== Homo sapiens SMARCAD1, SWI/SNF-related matrix-associated actin-dependent regulator of chromatin subfamily A containing DEAD/H box 1 (entries 1 to 280 of 561) ==

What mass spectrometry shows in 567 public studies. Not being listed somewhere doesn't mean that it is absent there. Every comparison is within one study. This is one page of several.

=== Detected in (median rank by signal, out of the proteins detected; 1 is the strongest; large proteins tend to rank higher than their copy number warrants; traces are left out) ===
  melanoma cells: rank 270 of 7400 (1 study)
  embryoid bodies: rank 560 of 7200 (1 study)
  giant cell tumor of bone cells: rank 800 of 7000 (1 study)
  iPSC-derived neural cells: rank 940 of 8300 (1 study)
  GSC456 glioblastoma stem cells: rank 920 of 7000 (1 study)
  MUTZ-3 cells: rank 760 of 4200 (1 study)
  T-ALL cells: rank 1000 of 7500 (1 study)
  PNT1A cells: rank 870 of 5300 (1 study)
  MO3.13 cells: rank 560 of 1800 (2 studies, 220 to 900)
  MDA-MB-231-LM2 cells: rank 980 of 5600 (1 study)
  naive pluripotent stem cells: rank 970 of 4300 (1 study)
  iPSC-derived neuronal cells: rank 1300 of 7600 (1 study)
  TEX cells: rank 1300 of 6800 (1 study)
  OV81.2 cells: rank 1500 of 7200 (1 study)
  SNU-C5 cells (Homo sapiens with Escherichia coli): rank 1700 of 9100 (1 study)
  osteosarcoma cells: rank 1500 of 7100 (1 study)
  MEL202 R625G-DEG cells: rank 1600 of 7900 (1 study)
  WaGa cells (Homo sapiens with Merkel cell polyomavirus): rank 1200 of 4200 (1 study)
  ovarian tumor: rank 1800 of 8900 (1 study)
  SNU-C5 cells: rank 1700 of 8000 (1 study)
  RC-K8 cells: rank 1700 of 7800 (1 study)
  JJN-3 cells: rank 1800 of 8400 (1 study)
  hESC-derived organoids: rank 1700 of 7200 (1 study)
  ARPE-19 cells: rank 1800 of 8300 (1 study)
  SK-BR-3 cells: rank 1500 of 5600 (1 study)
  PEER cells: rank 1200 of 3400 (1 study)
  cultured breast cell line: rank 1700 of 6900 (1 study)
  iPSC-derived cardiomyocytes: rank 2000 of 8600 (2 studies, 900 to 3000)
  fibroblasts (Homo sapiens with Human betaherpesvirus 5): rank 1800 of 6900 (1 study)
  MOLT-4 cells: rank 1600 of 5600 (2 studies, 1200 to 2000)
  neurons: rank 1700 of 5800 (1 study)
  A549 cells (Homo sapiens with Simian adenovirus Y25 with Severe acute respiratory syndrome coronavirus 2): rank 1800 of 6400 (1 study)
  NCI-H929 cells: rank 2100 of 8500 (1 study)
  MRC-5 cells: rank 1300 of 3500 (1 study)
  OCI cells: rank 1200 of 2900 (1 study)
  LM2 cells: rank 2000 of 7400 (1 study)
  KBM-7 cells: rank 2000 of 7500 (1 study)
  pluripotent stem cells: rank 1800 of 5600 (1 study)
  HPB-ALL cells: rank 1300 of 3200 (1 study)
  double-positive cells: rank 1800 of 5800 (1 study)
  CCRF-CEM cells: rank 1400 of 3600 (1 study)
  embryonic stem cells: rank 2000 of 7200 (5 studies, 870 to 4100)
  OCI-Ly1 cells: rank 2200 of 7900 (1 study)
  SK-N-BE(2) cells (Homo sapiens with Human alphaherpesvirus 3): rank 1800 of 5600 (1 study)
  bone marrow mesenchymal stem cells: rank 2100 of 7100 (1 study)
  SEM cells: rank 2200 of 8100 (1 study)
  trophectoderm-like cells: rank 2300 of 8600 (1 study)
  blastocyst: rank 1900 of 5800 (1 study)
  fibroblasts (Homo sapiens with human cytomegalovirus): rank 2000 of 6600 (1 study)
  Flp-In 293 cells: rank 2200 of 7700 (1 study)
  H9 embryonic stem cells: rank 1700 of 4600 (1 study)
  293T cells (Homo sapiens with Severe acute respiratory syndrome coronavirus 2): rank 2200 of 7600 (1 study)
  foreskin fibroblasts: rank 2200 of 7200 (1 study)
  SUP-T1 cells: rank 1400 of 3100 (1 study)
  SH-SY5Y cells: rank 2200 of 7500 (13 studies, middle half 1700 to 3200)
  U2OS cells: rank 2100 of 6400 (15 studies, middle half 1600 to 2800)
  induced pluripotent stem cells: rank 2200 of 7700 (15 studies, middle half 1800 to 2500)
  SU.86.86 cells: rank 2300 of 7900 (1 study)
  SK-MEL-239 cells: rank 1800 of 4700 (1 study)
  LOUCY cells: rank 1600 of 3600 (1 study)
  U-937 cells: rank 2100 of 6400 (3 studies, 1200 to 3800)
  Jurkat cells: rank 2100 of 6200 (17 studies, middle half 1800 to 2400)
  SCaBER cells: rank 1900 of 5400 (1 study)
  U1 cells (Homo sapiens with Human immunodeficiency virus 1): rank 2100 of 6400 (1 study)
  cervical squamous cell carcinoma cells: rank 2100 of 6300 (1 study)
  MKL-1 cells (Homo sapiens with Merkel cell polyomavirus): rank 1700 of 3900 (1 study)
  neuroblastoma cells: rank 1600 of 3800 (1 study)
  COR-L24 cells: rank 2500 of 8500 (1 study)
  NBL-S cells: rank 1700 of 3900 (1 study)
  P12-ICHIKAWA cells: rank 1600 of 3300 (1 study)
  glioma stem cells: rank 2500 of 8500 (2 studies, 770 to 4200)
  SW620 cells: rank 2200 of 6500 (5 studies, 1600 to 3700)
  lymphoma cell lines: rank 2600 of 9100 (1 study)
  MelJuSo cells: rank 2300 of 6700 (1 study)
  KM12 cells: rank 2300 of 6700 (1 study)
  stem cell-derived cerebral organoids: rank 2100 of 5600 (1 study)
  Huh7 cells (Homo sapiens with Severe acute respiratory syndrome coronavirus 2): rank 2400 of 7600 (1 study)
  1321N1 cells: rank 2900 of 11000 (1 study)
  low-grade serous ovarian cancer cells: rank 1600 of 3400 (1 study)
  KARPAS-45 cells: rank 1700 of 3400 (1 study)
  NCI-H1568 cells: rank 2400 of 7200 (1 study)
  ovarian clear cell carcinoma cells: rank 2200 of 6100 (1 study)
  Ewing sarcoma xenograft tumors (Homo sapiens with Mus musculus): rank 2100 of 5600 (1 study)
  iPS cells: rank 1800 of 3800 (4 studies, 1600 to 3200)
  ALL-SIL cells: rank 1700 of 3300 (1 study)
  PeTa cells: rank 1800 of 3700 (1 study)
  Caco-2 cells (Homo sapiens with Severe acute respiratory syndrome coronavirus 2): rank 2500 of 7400 (1 study)
  A549 cells (Homo sapiens with Human adenovirus C serotype 5): rank 2200 of 5600 (1 study)
  diffuse intrinsic pontine glioma cells: rank 1500 of 2600 (1 study)
  Huh7 cells (Homo sapiens with MERS coronavirus): rank 2500 of 6900 (1 study)
  293T cells: rank 2200 of 5400 (2 studies)
  osteoblasts: rank 2500 of 7100 (1 study)
  MAST109 cells: rank 2800 of 8700 (1 study)
  HT-1080 cells: rank 2700 of 8200 (3 studies, 2000 to 3300)
  LUHMES cells: rank 2100 of 4700 (2 studies, 1500 to 2700)
  Caco-2 cells: rank 2500 of 6800 (3 studies, 1800 to 3500)
  A673 cells: rank 2400 of 6300 (1 study)
  TIG-3 cells: rank 2500 of 6700 (1 study)
  MOLT-16 cells: rank 1800 of 3400 (1 study)
  THP-1 cells: rank 2400 of 6100 (6 studies, 1200 to 3800)
  iPSC-derived microglia: rank 2500 of 6500 (1 study)
  92-1 cells: rank 1700 of 2900 (1 study)
  KYSE-270 cells: rank 2800 of 8300 (1 study)
  iPSC-derived cardiac cells: rank 2600 of 6800 (1 study)
  Calu-3 cells: rank 2700 of 7400 (1 study)
  Ramos cells: rank 2600 of 6700 (2 studies, 2100 to 3100)
  HFFF-TERT fibroblasts (Homo sapiens with Human betaherpesvirus 5): rank 2600 of 7000 (2 studies, 1800 to 3400)
  Flp-In T-REx 293 cells: rank 2900 of 8300 (1 study)
  HAP1 cells: rank 2700 of 7100 (11 studies, middle half 1700 to 3200)
  HLE-B3 cells: rank 2200 of 4600 (1 study)
  JeKo-1 cells: rank 2400 of 5500 (1 study)
  iPSC-derived cortical neurons: rank 2400 of 5500 (2 studies, 1800 to 3000)
  HEK293T cells: rank 2400 of 5600 (39 studies, middle half 2100 to 2800)
  colorectal cancer organoids: rank 2600 of 6300 (2 studies, 2400 to 2800)
  Merkel cell carcinoma xenograft tumor (Homo sapiens with Mus musculus): rank 3300 of 11000 (1 study)
  induced neurons: rank 2800 of 7600 (3 studies, 2000 to 3000)
  Huh7 cells (Homo sapiens with SARS coronavirus): rank 2600 of 6500 (1 study)
  NLF cells: rank 2000 of 3600 (1 study)
  BE(2)-C cells: rank 2400 of 5400 (2 studies, 1800 to 3000)
  umbilical vein endothelial cells: rank 2500 of 5900 (2 studies, 1400 to 3600)
  neural stem cells: rank 3000 of 8400 (2 studies, 2100 to 3900)
  HEK293 Flp-In cells: rank 3000 of 8400 (1 study)
  NIH:OVCAR-3 cells: rank 2300 of 4900 (1 study)
  HSB-2 cells: rank 1900 of 3300 (1 study)
  hTERT RPE-1 cells: rank 2900 of 7800 (2 studies, 2600 to 3300)
  2102Ep cells: rank 1900 of 3200 (1 study)
  BT-549 cells: rank 2800 of 7200 (2 studies, 2500 to 3200)
  A549-hACE2 cells (Homo sapiens with Severe acute respiratory syndrome coronavirus 2): rank 2700 of 6700 (1 study)
  mesangial cells: rank 2800 of 6800 (1 study)
  telencephalic organoids: rank 2600 of 5900 (1 study)
  neural progenitor cells: rank 2900 of 7300 (3 studies, 2400 to 2900)
  mammary epithelial and breast cancer cell lines: rank 2200 of 4300 (1 study)
  LS1034 cells: rank 3000 of 7900 (1 study)
  BT40 cells: rank 2300 of 4600 (1 study)
  C-28/I2 cells: rank 2100 of 3800 (1 study)
  WM239A cells: rank 2900 of 7200 (1 study)
  HMy2.C1R cells: rank 3000 of 7700 (1 study)
  Ishikawa cells: rank 2800 of 6800 (1 study)
  OVCAR-8 cells: rank 2700 of 6300 (2 studies, 2200 to 3200)
  OV231 cells: rank 2900 of 7200 (1 study)
  Kasumi-1 cells: rank 2400 of 5000 (2 studies, 1900 to 3000)
  iPSC-derived neurons: rank 2800 of 6800 (6 studies, 1600 to 4100)
  SeAx cells: rank 2000 of 3500 (1 study)
  iPSC-derived podocytes: rank 2000 of 3400 (1 study)
  thymus: rank 1900 of 3100 (1 study)
  HCT116 cells: rank 2700 of 6100 (22 studies, middle half 2400 to 3000)
  A549-hACE2 cells: rank 2900 of 6700 (1 study)
  SK-N-BE(2) cells: rank 2800 of 6600 (2 studies, 2200 to 3500)
  SW480 cells: rank 3200 of 8200 (4 studies, 1400 to 5000)
  ventricular zone: rank 1800 of 2600 (1 study)
  SK-MEL-2 cells: rank 2900 of 6600 (1 study)
  BLM cells: rank 3100 of 7700 (1 study)
  dental pulp stem cells: rank 2400 of 4400 (1 study)
  A549 cells (Homo sapiens with Influenza A virus): rank 3300 of 8600 (3 studies, 510 to 4400)
  HL-60 cells: rank 2700 of 5800 (2 studies, 2500 to 3000)
  TT cells: rank 3200 of 8100 (1 study)
  NB1 cells: rank 3300 of 8300 (2 studies, 2600 to 4000)
  H460 cells: rank 2900 of 6500 (1 study)
  HPNE cells: rank 2600 of 4900 (1 study)
  OVCAR-3 cells: rank 3400 of 8700 (2 studies, 2000 to 4800)
  PC-3 cells: rank 3100 of 7100 (2 studies, 990 to 5200)
  A2780 cells: rank 3100 of 7300 (3 studies, 2600 to 3300)
  iPSC-derived macrophages: rank 3500 of 9100 (1 study)
  1BR3-hTERT cells: rank 3200 of 7400 (1 study)
  Mast97 cells: rank 3400 of 8700 (1 study)
  HEK293 cells: rank 3100 of 7100 (30 studies, middle half 2500 to 3400)
  D283 Med cells: rank 3600 of 9600 (1 study)
  K562 cells: rank 2900 of 6100 (19 studies, middle half 2400 to 3100)
  VCaP cells: rank 3100 of 7100 (1 study)
  T-REx-293 cells: rank 3100 of 7100 (2 studies, 2400 to 3900)
  renal proximal tubular epithelial cells (Homo sapiens with BK polyomavirus): rank 3200 of 7500 (1 study)
  THP-1 macrophages (Homo sapiens with Vaccinia virus): rank 3200 of 7200 (1 study)
  ChiPS4 cells: rank 2300 of 3900 (1 study)
  frontal lobe: rank 2100 of 3000 (1 study)
  NT2-D1 cells: rank 2600 of 4800 (1 study)
  T24 cells: rank 3300 of 7700 (2 studies, 2300 to 4300)
  143B cells: rank 2600 of 4500 (1 study)
  THP-1 macrophages: rank 3200 of 7100 (1 study)
  glioblastoma stem cells: rank 2200 of 3400 (1 study)
  RS4;11 cells: rank 2900 of 5800 (1 study)
  LNCaP AI cells: rank 3200 of 6700 (1 study)
  MDA-MB-231 cells: rank 3100 of 6300 (16 studies, middle half 2000 to 3800)
  renal proximal tubular epithelial cells: rank 3400 of 7500 (1 study)
  fibroblasts: rank 3300 of 7300 (3 studies, 2600 to 4200)
  SK-N-BE(2)-C cells: rank 2700 of 4700 (1 study)
  lentoid bodies: rank 3700 of 8700 (1 study)
  A375 cells: rank 3100 of 6200 (10 studies, middle half 2700 to 3700)
  soleus muscle: rank 3000 of 5800 (1 study)
  pancreatic cancer cells: rank 3300 of 7000 (2 studies, 2400 to 4200)
  iPSC-derived cardiomyocyte differentiation culture: rank 2600 of 4400 (1 study)
  EOL-1 cells: rank 3000 of 5900 (1 study)
  HFFF2 cells (Homo sapiens with Human betaherpesvirus 5): rank 3300 of 6800 (1 study)
  NCI-H660 cells: rank 3900 of 9500 (1 study)
  A549 cells: rank 3400 of 7300 (17 studies, middle half 2500 to 4000)
  activated CD4+ T cells: rank 2300 of 3400 (1 study)
  BeWo b30 cells: rank 2300 of 3400 (1 study)
  LP-1 cells: rank 3600 of 8100 (1 study)
  fibroblasts (Homo sapiens with Murine respirovirus): rank 3400 of 7300 (1 study)
  HT-29 cells: rank 3600 of 8300 (4 studies, 2600 to 5100)
  C3A cells: rank 2400 of 3400 (1 study)
  THP-1 cells (Homo sapiens with Semliki Forest virus): rank 2800 of 4900 (1 study)
  NCI-H1650 cells: rank 2300 of 3300 (1 study)
  QBI-293 cells: rank 3400 of 7000 (1 study)
  SK-MEL-147 cells: rank 3600 of 8000 (1 study)
  hCMEC/D3 cells: rank 3000 of 5500 (2 studies, 1000 to 5000)
  CD34+ hematopoietic stem/progenitor cells: rank 3400 of 7000 (1 study)
  HPAC cells: rank 3200 of 6100 (1 study)
  urothelial cells: rank 3500 of 7500 (1 study)
  MFM223 and MDA-MB-231 cells: rank 3400 of 6900 (1 study)
  urothelial cells (Homo sapiens with BK polyomavirus): rank 3600 of 7500 (1 study)
  A549-ACE2 cells: rank 3100 of 5700 (2 studies, 2900 to 3300)
  cultured cancer cells: rank 3800 of 8300 (1 study)
  cancer cell lines: rank 3400 of 6900 (2 studies, 3300 to 3600)
  OE33 cells: rank 3100 of 5500 (1 study)
  A-498 cells: rank 3600 of 7400 (1 study)
  SET-2 cells: rank 3200 of 5900 (1 study)
  kidney tubular epithelial cells: rank 4000 of 9200 (1 study)
  MCF-7 cells: rank 3600 of 7300 (11 studies, middle half 2800 to 4200)
  A549-ACE2 cells (Homo sapiens with Severe acute respiratory syndrome coronavirus 2): rank 3200 of 5700 (2 studies, 3000 to 3300)
  HepG2 cells: rank 3600 of 7400 (14 studies, middle half 2900 to 4200)
  T cells: rank 2700 of 4200 (2 studies, 2400 to 3000)
  SCC13 cells: rank 2800 of 4400 (1 study)
  cerebral organoids: rank 3500 of 6800 (5 studies, 1900 to 4600)
  peripheral blood leukocytes: rank 2700 of 4100 (1 study)
  EA.hy926 cells: rank 3800 of 7900 (2 studies, 3400 to 4100)
  MOLM-13 cells: rank 3700 of 7600 (2 studies, 3600 to 3900)
  A549 cells (Homo sapiens with Influenza B virus): rank 3100 of 5300 (1 study)
  iPSC-derived endothelial cells: rank 3500 of 6700 (1 study)
  RKO cells: rank 3600 of 7000 (5 studies, 2400 to 5000)
  KG-1a cells: rank 3300 of 6000 (1 study)
  SKM-1 cells: rank 3300 of 6000 (1 study)
  T47D cells: rank 3200 of 5600 (3 studies, 2000 to 3400)
  PSN1 cells: rank 4100 of 8900 (1 study)
  OPM-2 cells: rank 3900 of 8100 (1 study)
  BT-20 cells: rank 3900 of 8100 (1 study)
  HEL92.1.7 cells: rank 3300 of 5800 (1 study)
  PL-21 cells: rank 3300 of 5700 (1 study)
  medulloblastoma: rank 3800 of 7700 (2 studies, 2800 to 4800)
  MIA PaCa-2 cells: rank 3400 of 6100 (5 studies, 2700 to 5500)
  NCI-H292 cells: rank 3400 of 6000 (1 study)
  MCF7 and T47D cells: rank 3800 of 7400 (1 study)
  UT-7 cells: rank 3300 of 5900 (1 study)
  ML-2 cells: rank 3300 of 5800 (1 study)
  LS180 cells: rank 4600 of 11000 (1 study)
  MM.1S cells: rank 3700 of 6900 (4 studies, 2000 to 4000)
  prostate cancer cells: rank 4300 of 9600 (1 study)
  naive T cells: rank 3200 of 5400 (1 study)
  MD55A3 cells: rank 3900 of 7700 (1 study)
  pleura: rank 3300 of 5500 (1 study)
  PLB-985 cells: rank 3400 of 5900 (1 study)
  HEK293T cells (Homo sapiens with Severe acute respiratory syndrome coronavirus 2): rank 3200 of 5200 (1 study)
  peripheral blood leukemia cells: rank 3300 of 5600 (3 studies, 3100 to 3500)
  Ewing sarcoma cells: rank 3800 of 7300 (1 study)
  MEG-01 cells: rank 3800 of 7400 (1 study)
  Huh7 cells: rank 3800 of 7400 (8 studies, middle half 2700 to 4100)
  DAOY cells: rank 3400 of 5900 (2 studies, 3300 to 3500)
  tumor pericytes: rank 3300 of 5600 (1 study)
  skin fibroblasts: rank 2800 of 4100 (1 study)
  iPSC-derived dopaminergic neurons: rank 4200 of 8800 (1 study)
  glioblastoma cells: rank 3800 of 7200 (3 studies, 2000 to 6300)
  HMC3 cells: rank 4000 of 8100 (2 studies, 3800 to 4300)
  DLD-1 cells: rank 4300 of 9300 (2 studies, 3500 to 5200)
  ME-1 cells: rank 3400 of 5800 (1 study)
  HEK293A cells: rank 3000 of 4400 (1 study)
  SaOS-2 cells: rank 3800 of 7000 (1 study)
  KCNR cells: rank 4200 of 8700 (1 study)
  LPS141 cells: rank 3700 of 6600 (1 study)
  NB4 cells: rank 3500 of 6000 (1 study)
  mesenchymal stem cells: rank 3800 of 7200 (2 studies, 3300 to 4300)
  placenta barrier model: rank 3800 of 7000 (1 study)
  LX-2 cells: rank 3900 of 7300 (2 studies, 3200 to 4600)
  BT-474 cells: rank 3500 of 6100 (3 studies, 1900 to 4600)
  ERα-CALUX cells: rank 3100 of 4700 (1 study)
  Capan-2 cells: rank 3200 of 4900 (1 study)
  MM6 cells: rank 3500 of 5900 (1 study)
  DKFZ-BT40 cells: rank 3500 of 5600 (1 study)
  Calu-3 cells (Homo sapiens with Severe acute respiratory syndrome coronavirus 2): rank 4000 of 7400 (2 studies, 2900 to 5100)
  OCI-AML3 cells: rank 3600 of 6000 (1 study)
  H4 cells: rank 3300 of 5100 (1 study)
  H441 cells: rank 4000 of 7600 (3 studies, 1900 to 4500)